# Rattus norvegicus Titin (Ttn)

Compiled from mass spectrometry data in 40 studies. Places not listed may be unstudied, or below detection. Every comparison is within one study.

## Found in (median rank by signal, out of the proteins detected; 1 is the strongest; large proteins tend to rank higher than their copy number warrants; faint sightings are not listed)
* cardiomyocyte-neuron co-culture	#1 of 2500 (1 study)
* skeletal muscle	#54 of 3400 (1 study)
* plantaris muscle	#43 of 1100 (1 study)
* atrial cardiomyocytes	#86 of 4400 (1 study)
* heart	#130 of 4200 (9 studies, middle half 85 to 200)
* tibialis anterior muscle	#55 of 640 (1 study)
* cochlea	#140 of 2000 (1 study)
* heart left ventricle	#200 of 3300 (5 studies, 1 to 280)
* primitive heart tube	#320 of 7100 (1 study)
* right ventricle	#410 of 5300 (1 study)
* left ventricle	#440 of 5400 (1 study)
* left atrium	#500 of 5600 (1 study)
* right atrium	#530 of 5700 (1 study)
* cardiomyocytes	#870 of 5500 (1 study)
* intestinal fluid	#300 of 480 (1 study)
* cerebellar white matter	#1100 of 4900 (1 study)
* PC12 cells	#990 of 3900 (1 study)
* cerebellum molecular layer	#1400 of 5100 (1 study)
* urine	#1000 of 1900 (1 study)
* spinal cord	#2400 of 7100 (1 study)
* kidney	#2200 of 6200 (2 studies, 1400 to 3000)
* R28 cells	#2000 of 4200 (1 study)
* NR8383 cells	#2500 of 6000 (1 study)
* neurointermediate lobe of pituitary	#3500 of 7000 (1 study)
* frontal cortex	#2900 of 4800 (1 study)
* trigeminal ganglion	#3000 of 4800 (1 study)
* bone marrow mesenchymal stromal cells	#4400 of 7300 (1 study)

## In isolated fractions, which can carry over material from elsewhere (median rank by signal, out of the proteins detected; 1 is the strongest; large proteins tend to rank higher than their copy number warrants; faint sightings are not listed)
* right ventricle, mitochondria	#720 of 2500 (1 study)

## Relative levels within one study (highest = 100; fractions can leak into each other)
* skeletal muscle 100, testis 2, kidney 1, lung 1
* skeletal muscle 100

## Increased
* 3 days of differentiation vs undifferentiated myoblasts, in membrane-enriched fraction of rat L6 myoblast cell line differentiated into myotubes: 3.6× (n=3)
* 7-day myotubes vs undifferentiated myoblasts, in membrane-enriched fraction of rat L6 myoblast cell line differentiated into myotubes: 13× (n=3)

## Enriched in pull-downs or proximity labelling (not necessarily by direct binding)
* biotinylated (+H2O2) vs non-activated (-H2O2) Cavβ2b-APEX2 pull-down, in streptavidin pull-downs from adult rat cardiomyocytes expressing Cavβ2b-V5-APEX2, treated with biotin-phenol: quantified only in with H2O2 (n=3)
* PDE3A1-mCherry pull-down vs mCherry alone, in RFP-Trap pull-downs from neonatal rat ventricular myocytes: 2.4× (n=3)
* Cypher-BioID2 pull-down vs BioID2 alone, in streptavidin pull-downs of biotinylated proteins from neonatal rat ventricular cardiomyocytes expressing BioID2: 2.5× (n=3)

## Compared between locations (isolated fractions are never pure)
* lung vs kidney, in Rattus norvegicus: 2.5× lower (n=4)
* right atrium vs right ventricle, in heart tissue of rats: 1.8× lower (n=3)
* leg muscle vs kidney, in Rattus norvegicus: 82× higher (n=4)

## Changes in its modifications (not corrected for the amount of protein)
* S262 phosphorylation (D4A8Y1): hyperosmotic stress vs untreated, in differentiated rat L6 myotubes: 3.7× lower (n=3)
* S301 phosphorylation (D4A8Y1): thapsigargin vs untreated, in differentiated rat L6 myotubes: 2.6× lower (n=4)
* S313 phosphorylation (D4A8Y1): thapsigargin vs untreated, in differentiated rat L6 myotubes: 1.6× lower (n=4)
* S315 phosphorylation (D4A8Y1): thapsigargin vs untreated, in differentiated rat L6 myotubes: 1.6× lower (n=4)
* S322 phosphorylation (D4A8Y1): aripiprazole vs untreated, in differentiated rat L6 myotubes: 2.2× lower (n=4)
* S353 phosphorylation (D4A8Y1): thapsigargin vs untreated, in differentiated rat L6 myotubes: quantified only in thapsigargin (n=4)
* T266 phosphorylation (D4A8Y1): hyperosmotic stress vs untreated, in differentiated rat L6 myotubes: 3.6× lower (n=3)
* T299 phosphorylation (D4A8Y1): thapsigargin vs untreated, in differentiated rat L6 myotubes: 2.7× lower (n=4)